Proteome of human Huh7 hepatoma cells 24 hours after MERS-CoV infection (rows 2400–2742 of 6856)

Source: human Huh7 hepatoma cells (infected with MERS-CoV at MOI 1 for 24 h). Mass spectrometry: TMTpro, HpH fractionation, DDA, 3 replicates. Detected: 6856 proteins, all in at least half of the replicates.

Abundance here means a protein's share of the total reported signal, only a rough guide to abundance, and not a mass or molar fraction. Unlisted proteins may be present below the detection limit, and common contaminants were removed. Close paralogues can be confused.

| gene | abundance (ppm) |
| --- | --- |
| EXOC5 | 80 |
| GNAS | 80 |
| PCCB | 80 |
| SERPINB9 | 80 |
| RAD18 | 80 |
| DHX36 | 80 |
| ATP6V1D | 80 |
| NOB1 | 80 |
| RINT1 | 80 |
| PIK3R4 | 80 |
| ILKAP | 80 |
| NOP16 | 80 |
| EXOC3 | 80 |
| BCKDHA | 79 |
| ASCC2 | 79 |
| CLPP | 79 |
| MAN1B1 | 79 |
| QRSL1 | 79 |
| TPD52 | 79 |
| RMND1 | 79 |
| SBF1 | 79 |
| ADI1 | 79 |
| CSNK2A2 | 79 |
| RCL1 | 79 |
| SLC25A18 | 79 |
| ITGB5 | 79 |
| SORBS3 | 79 |
| SEC14L1 | 79 |
| MRPL38 | 78 |
| AGRN | 78 |
| ACSS2 | 78 |
| PNKP | 78 |
| TFB2M | 78 |
| NT5C2 | 78 |
| EPS8L2 | 78 |
| CNNM3 | 78 |
| ADK | 78 |
| DPP9 | 78 |
| THNSL1 | 78 |
| UBE4B | 78 |
| ASAH1 | 78 |
| RAB32 | 78 |
| ZRANB2 | 77 |
| LMF2 | 77 |
| MRPS11 | 77 |
| PFDN2 | 77 |
| HMGN3 | 77 |
| NEDD8 | 77 |
| HEATR5A | 77 |
| FRK | 77 |
| LEMD2 | 77 |
| MAP2K2 | 77 |
| DLG1 | 77 |
| C3orf38 | 77 |
| NT5DC1 | 77 |
| AGPAT2 | 77 |
| AGT | 77 |
| NEK9 | 77 |
| TARBP2 | 77 |
| PYM1 | 77 |
| ATP5F1D | 77 |
| EXOC1 | 77 |
| SMARCAD1 | 77 |
| EHMT2 | 77 |
| EIF3K | 76 |
| TBK1 | 76 |
| JAGN1 | 76 |
| AKR7A2 | 76 |
| ELOC | 76 |
| GATB | 76 |
| KIAA1671 | 76 |
| RABL3 | 76 |
| RALGAPA2 | 76 |
| RAB5B | 76 |
| PARD6B | 76 |
| PCF11 | 76 |
| PLPBP | 76 |
| PRPSAP2 | 76 |
| IWS1 | 76 |
| ZC3HC1 | 76 |
| RNPS1 | 75 |
| NIPSNAP2 | 75 |
| COA7 | 75 |
| INTS3 | 75 |
| SERPINE1 | 75 |
| CSTF1 | 75 |
| UCHL3 | 75 |
| RARS2 | 75 |
| PTCD1 | 75 |
| GPATCH8 | 75 |
| SCAF1 | 75 |
| CSK | 75 |
| MACO1 | 75 |
| BNIP1 | 75 |
| TMUB1 | 75 |
| POLR1B | 75 |
| IL1RAP | 75 |
| BAZ1A | 75 |
| EXOSC6 | 75 |
| PPIL4 | 75 |
| WASHC5 | 75 |
| VPS13A | 75 |
| PLCG1 | 74 |
| TMEM135 | 74 |
| SQSTM1 | 74 |
| SPECC1L | 74 |
| TMT1A | 74 |
| ZC3H4 | 74 |
| UBAP2 | 74 |
| FAM114A1 | 74 |
| THYN1 | 74 |
| GGCT | 74 |
| ZMYM4 | 74 |
| SNX4 | 74 |
| COG5 | 74 |
| PPP2R2A | 74 |
| SFXN3 | 74 |
| PTPN2 | 74 |
| SUOX | 74 |
| REXO2 | 74 |
| HDAC6 | 74 |
| WDR74 | 74 |
| CDC40 | 74 |
| DPF2 | 74 |
| AGPAT1 | 74 |
| FLAD1 | 74 |
| CERS6 | 74 |
| CWC15 | 74 |
| BICD2 | 74 |
| PQBP1 | 74 |
| CORO2A | 73 |
| TOE1 | 73 |
| MAP2K3 | 73 |
| YTHDF2 | 73 |
| GRK2 | 73 |
| PROS1 | 73 |
| ZNF787 | 73 |
| NCSTN | 73 |
| SUMO2 | 73 |
| MORF4L1 | 73 |
| NUSAP1 | 73 |
| HNRNPLL | 73 |
| CHP1 | 73 |
| EHBP1 | 73 |
| MRPS12 | 73 |
| RAPH1 | 73 |
| ATPAF1 | 73 |
| ATP5ME | 73 |
| XPNPEP3 | 73 |
| LSR | 73 |
| BTAF1 | 73 |
| SRSF4 | 73 |
| BPNT2 | 73 |
| METAP2 | 73 |
| REEP6 | 73 |
| CTSZ | 73 |
| ARIH1 | 73 |
| SLC38A2 | 73 |
| TMEM38B | 72 |
| ITPA | 72 |
| ISY1 | 72 |
| CD38 | 72 |
| NDUFS7 | 72 |
| NAT14 | 72 |
| NCAPG2 | 72 |
| NCBP3 | 72 |
| NELFB | 72 |
| PPP2R1B | 72 |
| HEBP2 | 72 |
| BCAT1 | 72 |
| LSM14A | 72 |
| RTN4IP1 | 72 |
| URB2 | 72 |
| NDUFB10 | 72 |
| COPG2 | 72 |
| CWF19L1 | 72 |
| TEX264 | 72 |
| KDM5C | 72 |
| RRM2 | 72 |
| MRPL41 | 72 |
| TBL1XR1 | 72 |
| ECHDC3 | 72 |
| BROX | 72 |
| EMC7 | 72 |
| STRIP1 | 72 |
| HEBP1 | 72 |
| COG7 | 72 |
| RP2 | 72 |
| SMAP | 72 |
| POLB | 72 |
| ACOT7 | 72 |
| SCLY | 72 |
| PLXND1 | 71 |
| SMN1 | 71 |
| PAPSS2 | 71 |
| FAM50A | 71 |
| DNAAF5 | 71 |
| SMAD4 | 71 |
| NDUFA13 | 71 |
| MCU | 71 |
| PSMD9 | 71 |
| MRPL22 | 71 |
| RIPK1 | 71 |
| PHACTR4 | 71 |
| KLB | 71 |
| ABCB7 | 71 |
| MBD3 | 71 |
| WASL | 71 |
| PHC2 | 71 |
| FMNL2 | 71 |
| RMDN1 | 71 |
| POLD2 | 71 |
| GOSR1 | 71 |
| WDR77 | 71 |
| SERPINB6 | 71 |
| SNX8 | 71 |
| QKI | 70 |
| HMG20A | 70 |
| DCTN3 | 70 |
| KNTC1 | 70 |
| TKFC | 70 |
| DIABLO | 70 |
| GXYLT1 | 70 |
| GALE | 70 |
| SEC24B | 70 |
| PIK3C2A | 70 |
| MMP14 | 70 |
| NIPSNAP3A | 70 |
| THUMPD3 | 70 |
| NHLRC2 | 70 |
| SLC1A5 | 70 |
| CDK12 | 70 |
| SNTB2 | 70 |
| ANK3 | 70 |
| BCAP29 | 70 |
| CGGBP1 | 70 |
| DCUN1D5 | 70 |
| GCC1 | 70 |
| ATXN10 | 70 |
| LRWD1 | 70 |
| NDC80 | 70 |
| SPOUT1 | 70 |
| MRPL45 | 70 |
| ATP6AP1 | 69 |
| NDUFA5 | 69 |
| S100P | 69 |
| POLR2E | 69 |
| HSPA13 | 69 |
| PTRH2 | 69 |
| MARS2 | 69 |
| QPCTL | 69 |
| DSG2 | 69 |
| ECHDC1 | 69 |
| MOSPD2 | 69 |
| ADPRS | 69 |
| GBE1 | 69 |
| NDUFS4 | 69 |
| WDR26 | 69 |
| MAPKAPK2 | 69 |
| HEXIM1 | 69 |
| TCF25 | 69 |
| PPIP5K2 | 69 |
| STX12 | 69 |
| COX7A2 | 69 |
| QSOX2 | 69 |
| NOSIP | 69 |
| LRRC8D | 69 |
| MRPS30 | 69 |
| PEG10 | 69 |
| MRPL12 | 68 |
| TOM1 | 68 |
| RREB1 | 68 |
| RDH13 | 68 |
| METTL3 | 68 |
| MPDZ | 68 |
| ANKHD1 | 68 |
| EMD | 68 |
| WDR11 | 68 |
| APRT | 68 |
| PDSS2 | 68 |
| CHID1 | 68 |
| GOLGA7 | 68 |
| LPGAT1 | 68 |
| INPPL1 | 68 |
| LYRM4 | 68 |
| NIF3L1 | 68 |
| LRRC8A | 68 |
| CDK5 | 68 |
| CDK5RAP1 | 68 |
| GAMT | 67 |
| GLE1 | 67 |
| STAU2 | 67 |
| OGA | 67 |
| NDUFS5 | 67 |
| EMG1 | 67 |
| RICTOR | 67 |
| TELO2 | 67 |
| CNOT9 | 67 |
| STUB1 | 67 |
| SYVN1 | 67 |
| DSTN | 67 |
| RBFOX2 | 67 |
| TTYH3 | 67 |
| MED23 | 67 |
| PHF14 | 67 |
| CNOT2 | 67 |
| TP53BP2 | 67 |
| ATP5PF | 67 |
| SFN | 67 |
| GNL3L | 67 |
| MARK2 | 67 |
| STX7 | 67 |
| MMS19 | 67 |
| WDR48 | 67 |
| CPM | 67 |
| TIMMDC1 | 67 |
| NAGK | 67 |
| NUMB | 67 |
| MED17 | 67 |
| ANO10 | 67 |
| HAT1 | 66 |
| SCAF4 | 66 |
| SLC33A1 | 66 |
| ABCD1 | 66 |
| PIR | 66 |
| MRPS10 | 66 |
| PLBD1 | 66 |
| NSUN5 | 66 |
| ARL1 | 66 |
| SEPTIN10 | 66 |
| STX8 | 66 |
| UBA5 | 66 |
| MEPCE | 66 |
| MCAT | 66 |
| PTPA | 66 |
| ZMAT2 | 66 |
| ARSB | 66 |
| RPS29 | 66 |
| TUBA4A | 66 |
| UCHL5 | 66 |
| GNE | 66 |
| APOL2 | 66 |
| NUP43 | 66 |